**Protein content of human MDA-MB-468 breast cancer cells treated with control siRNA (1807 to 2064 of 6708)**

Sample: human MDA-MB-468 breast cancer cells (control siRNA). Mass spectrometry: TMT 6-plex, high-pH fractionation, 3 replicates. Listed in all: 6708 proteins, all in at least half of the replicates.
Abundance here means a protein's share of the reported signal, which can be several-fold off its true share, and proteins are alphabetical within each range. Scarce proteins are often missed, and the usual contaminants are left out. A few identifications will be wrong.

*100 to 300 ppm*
gene name	accession	name
AACS	Q86V21	Acetoacetyl-CoA synthetase
AARS2	Q5JTZ9	Alanine--tRNA ligase, mitochondrial
ACAA1	P09110	3-ketoacyl-CoA thiolase, peroxisomal
ACOT13	Q9NPJ3	Acyl-coenzyme A thioesterase 13
ACY1	Q03154	Aminoacylase-1
ADNP	Q9H2P0	Activity-dependent neuroprotector homeobox protein
ADRM1	Q16186	Proteasomal ubiquitin receptor ADRM1
AGFG1	P52594	Arf-GAP domain and FG repeat-containing protein 1
ANKS1A	Q92625	Ankyrin repeat and SAM domain-containing protein 1A
AP2A2	O94973	AP-2 complex subunit alpha-2
AP3M1	Q9Y2T2	AP-3 complex subunit mu-1
APP	P05067	Amyloid-beta precursor protein
ARHGAP35	Q9NRY4	Rho GTPase-activating protein 35
ARHGEF16	Q5VV41	Rho guanine nucleotide exchange factor 16
ARID1A	O14497	AT-rich interactive domain-containing protein 1A
ARL6IP5	O75915	PRA1 family protein 3
ARL8A	Q96BM9	ADP-ribosylation factor-like protein 8A
ARMC6	Q6NXE6	Armadillo repeat-containing protein 6
ARMT1	Q9H993	Damage-control phosphatase ARMT1
ARPC5	O15511	Actin-related protein 2/3 complex subunit 5
ATG16L1	E7EVC7	Autophagy-related protein 16-1
ATL2	Q8NHH9	Atlastin-2
ATP5ME	P56385	ATP synthase F(0) complex subunit e, mitochondrial
ATP5PF	P18859	ATP synthase peripheral stalk subunit F6, mitochondrial
ATP6V0D1	F5GYQ1	V-type proton ATPase subunit d 1
ATRX	P46100	Transcriptional regulator ATRX
BAG2	O95816	BAG family molecular chaperone regulator 2
BCAM	P50895	Basal cell adhesion molecule
BOP1	Q14137	Ribosome biogenesis protein BOP1
BUD31	P41223	Protein BUD31 homolog
BYSL	Q13895	Bystin
C6orf132	Q5T0Z8	Uncharacterized protein C6orf132
CAPZA2	P47755	F-actin-capping protein subunit alpha-2
CCDC25	Q86WR0	Coiled-coil domain-containing protein 25
CD14	P08571	Monocyte differentiation antigen CD14
CDC42EP4	Q9H3Q1	Cdc42 effector protein 4
CDK2	G3V5T9	Cyclin-dependent kinase 2
CDK5	Q00535	Cyclin-dependent kinase 5
CDK5RAP3	Q96JB5	CDK5 regulatory subunit-associated protein 3
CDKAL1	Q5VV42	Threonylcarbamoyladenosine tRNA methylthiotransferase
CEP131	Q9UPN4	Centrosomal protein of 131 kDa
CFDP1	Q9UEE9	Craniofacial development protein 1
CLCC1	Q96S66	Chloride channel CLIC-like protein 1
COPS5	Q92905	COP9 signalosome complex subunit 5
COPZ1	F8VVA7	Coatomer subunit zeta-1
CSNK2B	Q5SRQ6	Casein kinase 2, beta polypeptide, isoform CRA_d
CUL5	Q93034	Cullin-5
CUTA	O60888	Protein CutA
CYP1B1	Q16678	Cytochrome P450 1B1
DAK	A0A087WUL0	Bifunctional ATP-dependent dihydroxyacetone kinase/FAD-AMP lyase (cyclizing)
DDX54	Q8TDD1	ATP-dependent RNA helicase DDX54
DHRS1	Q96LJ7	Dehydrogenase/reductase SDR family member 1
DHRS3	O75911	Short-chain dehydrogenase/reductase 3
DHX29	Q7Z478	ATP-dependent RNA helicase DHX29
DNAJA3	Q96EY1	DnaJ homolog subfamily A member 3, mitochondrial
DYNLL1	P63167	Dynein light chain 1, cytoplasmic
EFL1	Q7Z2Z2	Elongation factor-like GTPase 1
EIF3K	Q9UBQ5	Eukaryotic translation initiation factor 3 subunit K
EIF4E	D6RBW1	Eukaryotic translation initiation factor 4E
ELAC2	Q9BQ52	Zinc phosphodiesterase ELAC protein 2
ELOC	Q15369	Elongin-C
EML2	O95834	Echinoderm microtubule-associated protein-like 2
ENOSF1	Q7L5Y1	Mitochondrial enolase superfamily member 1
ERO1A	Q96HE7	ERO1-like protein alpha
EXOC5	O00471	Exocyst complex component 5
EXOC6B	Q9Y2D4	Exocyst complex component 6B
F11R	Q9Y624	Junctional adhesion molecule A
F8W031	F8W031	DUF3456 domain-containing protein
FAM114A1	Q8IWE2	Protein NOXP20
FKBP15	Q5T1M5	FK506-binding protein 15
FKBP2	P26885	Peptidyl-prolyl cis-trans isomerase FKBP2
FTO	Q9C0B1	Alpha-ketoglutarate-dependent dioxygenase FTO
GAK	O14976	Cyclin-G-associated kinase
GALNT2	Q10471	Polypeptide N-acetylgalactosaminyltransferase 2
GALNT3	Q14435	Polypeptide N-acetylgalactosaminyltransferase 3
GBA1	P04062	Lysosomal acid glucosylceramidase
GCAT	O75600	2-amino-3-ketobutyrate coenzyme A ligase, mitochondrial
GET3	O43681	ATPase GET3
GNAO1	P09471	Guanine nucleotide-binding protein G(o) subunit alpha
GPKOW	Q92917	G-patch domain and KOW motifs-containing protein
GPS1	A8K070	COP9 signalosome complex subunit 1
GRHL2	Q6ISB3	Grainyhead-like protein 2 homolog
GSK3B	P49841	Glycogen synthase kinase-3 beta
GYG1	P46976	Glycogenin-1
HDHD5	Q9BXW7	Haloacid dehalogenase-like hydrolase domain-containing 5
HEBP2	Q9Y5Z4	Heme-binding protein 2
HEXA	H3BP20	Beta-hexosaminidase
HINT1	P49773	Adenosine 5'-monophosphoramidase HINT1
HMCES	Q96FZ2	Abasic site processing protein HMCES
HMGCS1	Q01581	Hydroxymethylglutaryl-CoA synthase, cytoplasmic
HMMR	O75330	Hyaluronan mediated motility receptor
HTATIP2	Q9BUP3	Protein HTATIP2
HZGJ	Q86YQ0	Dynein axonemal assembly factor 10
IFI35	P80217	Interferon-induced 35 kDa protein
IFIT3	O14879	Interferon-induced protein with tetratricopeptide repeats 3
IGBP1	P78318	Immunoglobulin-binding protein 1
ILVBL	A1L0T0	2-hydroxyacyl-CoA lyase 2
INSR	P06213	Insulin receptor
IRF2BP2	Q7Z5L9	Interferon regulatory factor 2-binding protein 2
ISG15	P05161	Ubiquitin-like protein ISG15
ISY1	Q9ULR0	Pre-mRNA-splicing factor ISY1 homolog
KDM3B	Q7LBC6	Lysine-specific demethylase 3B
KIAA1033	A0A087X256	WASH complex subunit 7
KIAA1671	Q9BY89	Uncharacterized protein KIAA1671
KIFBP	Q96EK5	KIF-binding protein
KIN	O60870	DNA/RNA-binding protein KIN17
KLC2	Q9H0B6	Kinesin light chain 2
KRR1	Q13601	KRR1 small subunit processome component homolog
L2HGDH	Q9H9P8	L-2-hydroxyglutarate dehydrogenase, mitochondrial
LLGL2	Q6P1M3	LLGL scribble cell polarity complex component 2
LRPAP1	P30533	Alpha-2-macroglobulin receptor-associated protein
LSM2	Q9Y333	U6 snRNA-associated Sm-like protein LSm2
LSR	Q86X29	Lipolysis-stimulated lipoprotein receptor
LTN1	O94822	E3 ubiquitin-protein ligase listerin
MACROD1	Q9BQ69	ADP-ribose glycohydrolase MACROD1
MAN1A1	P33908	Mannosyl-oligosaccharide 1,2-alpha-mannosidase IA
MAP2K3	P46734	Dual specificity mitogen-activated protein kinase kinase 3
MFAP1	P55081	Microfibrillar-associated protein 1
MGST1	P10620	Microsomal glutathione S-transferase 1
MMS19	Q96T76	MMS19 nucleotide excision repair protein homolog
MPST	P25325	3-mercaptopyruvate sulfurtransferase
MRPL37	Q9BZE1	Large ribosomal subunit protein mL37
MRPL44	Q9H9J2	Large ribosomal subunit protein mL44
MRPL9	Q9BYD2	Large ribosomal subunit protein bL9m
MRPS23	Q9Y3D9	Small ribosomal subunit protein mS23
MRPS26	Q9BYN8	Small ribosomal subunit protein mS26
MRPS9	P82933	Small ribosomal subunit protein uS9m
MTCH1	Q9NZJ7	Mitochondrial carrier homolog 1
MYO1E	Q12965	Unconventional myosin-Ie
NCCRP1	Q6ZVX7	F-box only protein 50
NDUFA10	E7ESZ7	NADH dehydrogenase [ubiquinone] 1 alpha subcomplex subunit 10, mitochondrial
NENF	Q9UMX5	Neudesin
NF1	P21359	Neurofibromin
NFIC	P08651	Nuclear factor 1 C-type
NIF3L1	Q9GZT8	NIF3-like protein 1
NOC3L	Q8WTT2	Nucleolar complex protein 3 homolog
NOP16	Q9Y3C1	Nucleolar protein 16
NUFIP2	Q7Z417	FMR1-interacting protein NUFIP2
NUP54	Q7Z3B4	Nucleoporin p54
NUP62	P37198	Nuclear pore glycoprotein p62
OCIAD1	Q9NX40	OCIA domain-containing protein 1
OSGEP	Q9NPF4	tRNA N6-adenosine threonylcarbamoyltransferase
PAF1	Q8N7H5	RNA polymerase II-associated factor 1 homolog
PAFAH1B2	P68402	Platelet-activating factor acetylhydrolase IB subunit alpha2
PALM2AKAP2	Q9Y2D5	PALM2-AKAP2 fusion protein
PAPOLA	P51003	Poly(A) polymerase alpha
PCNP	Q8WW12	PEST proteolytic signal-containing nuclear protein
PFAS	O15067	Phosphoribosylformylglycinamidine synthase
PFDN5	Q99471	Prefoldin subunit 5
PIN4	Q9Y237	Peptidyl-prolyl cis-trans isomerase NIMA-interacting 4
PITPNA	Q00169	Phosphatidylinositol transfer protein alpha isoform
PLCG1	P19174	1-phosphatidylinositol 4,5-bisphosphate phosphodiesterase gamma-1
PML	P29590	Protein PML
POGZ	Q7Z3K3	Pogo transposable element with ZNF domain
POLR1B	Q9H9Y6	DNA-directed RNA polymerase I subunit RPA2
POP1	Q99575	Ribonucleases P/MRP protein subunit POP1
PPAN	Q9NQ55	Suppressor of SWI4 1 homolog
PPIG	Q13427	Peptidyl-prolyl cis-trans isomerase G
PPIL1	Q9Y3C6	Peptidyl-prolyl cis-trans isomerase-like 1
PPP1R12A	O14974	Protein phosphatase 1 regulatory subunit 12A
PPP2R1B	P30154	Serine/threonine-protein phosphatase 2A 65 kDa regulatory subunit A beta isoform
PPWD1	Q96BP3	Peptidylprolyl isomerase domain and WD repeat-containing protein 1
PREB	Q9HCU5	Guanine nucleotide-exchange factor SEC12
PRRC1	Q96M27	Protein PRRC1
PSMB6	P28072	Proteasome subunit beta type-6
PTBP3	O95758	Polypyrimidine tract-binding protein 3
PTK2	E7ESA6	Focal adhesion kinase 1
PTPN1	P18031	Tyrosine-protein phosphatase non-receptor type 1
PTPN6	P29350	Tyrosine-protein phosphatase non-receptor type 6
PTPRF	P10586	Receptor-type tyrosine-protein phosphatase F
PURB	Q96QR8	Transcriptional regulator protein Pur-beta
PWP2	Q15269	Periodic tryptophan protein 2 homolog
RAB13	P51153	Ras-related protein Rab-13
RAB3D	O95716	Ras-related protein Rab-3D
RABEP2	Q9H5N1	Rab GTPase-binding effector protein 2
RABL6	Q3YEC7	Rab-like protein 6
RBBP7	Q16576	Histone-binding protein RBBP7
RBM17	Q96I25	Splicing factor 45
RBM22	Q9NW64	Pre-mRNA-splicing factor RBM22
RELCH	Q9P260	RAB11-binding protein RELCH
REXO2	Q9Y3B8	Oligoribonuclease, mitochondrial
RFC5	P40937	Replication factor C subunit 5
RNF114	Q9Y508	E3 ubiquitin-protein ligase RNF114
ROCK1	Q13464	Rho-associated protein kinase 1
RPLP1	P05386	Large ribosomal subunit protein P1
RPRD1B	Q9NQG5	Regulation of nuclear pre-mRNA domain-containing protein 1B
RPS15A	P62244	Small ribosomal subunit protein uS8
RRP15	Q9Y3B9	RRP15-like protein
RRP9	O43818	U3 small nucleolar RNA-interacting protein 2
RTCA	O00442	RNA 3'-terminal phosphate cyclase
RUFY1	Q96T51	RUN and FYVE domain-containing protein 1
SCARB2	Q14108	Lysosome membrane protein 2
SCPEP1	Q9HB40	Retinoid-inducible serine carboxypeptidase
SEC23IP	Q9Y6Y8	SEC23-interacting protein
SEC62	Q99442	Translocation protein SEC62
SEPHS1	P49903	Selenide, water dikinase 1
SETD3	Q86TU7	Actin-histidine N-methyltransferase
SF3A2	Q15428	Splicing factor 3A subunit 2
SF3B6	Q9Y3B4	Splicing factor 3B subunit 6
SH3GLB1	Q9Y371	Endophilin-B1
SLC4A1AP	Q9BWU0	Kanadaptin
SNRPGP15	A8MWD9	Putative small nuclear ribonucleoprotein G-like protein 15
SNX1	Q13596	Sorting nexin-1
SNX3	O60493	Sorting nexin-3
SNX8	Q9Y5X2	Sorting nexin-8
SP100	P23497	Nuclear autoantigen Sp-100
SPCS2	E9PI68	Signal peptidase complex subunit 2
SPTLC1	O15269	Serine palmitoyltransferase 1
SRSF2	Q01130	Serine/arginine-rich splicing factor 2
SRSF5	Q13243	Serine/arginine-rich splicing factor 5
STAMBP	O95630	STAM-binding protein
STAU2	Q9NUL3	Double-stranded RNA-binding protein Staufen homolog 2
STEAP4	Q687X5	Metalloreductase STEAP4
STOM	P27105	Stomatin
STRN	O43815	Striatin
SUCLG1	P53597	Succinate--CoA ligase [ADP/GDP-forming] subunit alpha, mitochondrial
SUN2	Q9UH99	SUN domain-containing protein 2
SVIL	O95425	Supervillin
TAOK3	Q9H2K8	Serine/threonine-protein kinase TAO3
TBC1D15	Q8TC07	TBC1 domain family member 15
TBL1XR1	Q9BZK7	F-box-like/WD repeat-containing protein TBL1XR1
TBL2	Q9Y4P3	Transducin beta-like protein 2
TIAL1	Q01085	Nucleolysin TIAR
TM9SF3	Q9HD45	Transmembrane 9 superfamily member 3
TMEM87A	Q8NBN3	Transmembrane protein 87A
TOMM22	Q9NS69	Mitochondrial import receptor subunit TOM22 homolog
TRIOBP	Q9H2D6	TRIO and F-actin-binding protein
TRMT1	Q9NXH9	tRNA (guanine(26)-N(2))-dimethyltransferase
TRMT6	Q9UJA5	tRNA (adenine(58)-N(1))-methyltransferase non-catalytic subunit TRM6
TSFM	P43897	Elongation factor Ts, mitochondrial
TST	Q16762	Thiosulfate sulfurtransferase
TUBGCP3	Q96CW5	Gamma-tubulin complex component 3
TWF1	Q12792	Twinfilin-1
TXNDC12	O95881	Thioredoxin domain-containing protein 12
TYK2	P29597	Non-receptor tyrosine-protein kinase TYK2
TYMP	P19971	Thymidine phosphorylase
UACA	Q9BZF9	Uveal autoantigen with coiled-coil domains and ankyrin repeats
UBE2C	O00762	Ubiquitin-conjugating enzyme E2 C
UBE4A	Q14139	Ubiquitin conjugation factor E4 A
UBQLN1	Q9UMX0	Ubiquilin-1
UCHL3	P15374	Ubiquitin carboxyl-terminal hydrolase isozyme L3
URB1	O60287	Nucleolar pre-ribosomal-associated protein 1
URB2	Q14146	Unhealthy ribosome biogenesis protein 2 homolog
UROD	P06132	Uroporphyrinogen decarboxylase
USP47	Q96K76	Ubiquitin carboxyl-terminal hydrolase 47
UTP4	Q969X6	U3 small nucleolar RNA-associated protein 4 homolog
WAPL	Q7Z5K2	Wings apart-like protein homolog
WDR44	Q5JSH3	WD repeat-containing protein 44
WDR46	O15213	WD repeat-containing protein 46
WDR5	P61964	WD repeat-containing protein 5
XAB2	Q9HCS7	Pre-mRNA-splicing factor SYF1
XRCC1	P18887	DNA repair protein XRCC1
YLPM1	P49750	YLP motif-containing protein 1
ZCCHC8	Q6NZY4	Zinc finger CCHC domain-containing protein 8
ZFYVE16	Q7Z3T8	Zinc finger FYVE domain-containing protein 16
ZRANB2	O95218	Zinc finger Ran-binding domain-containing protein 2
ZW10	O43264	Centromere/kinetochore protein zw10 homolog
ZYX	Q15942	Zyxin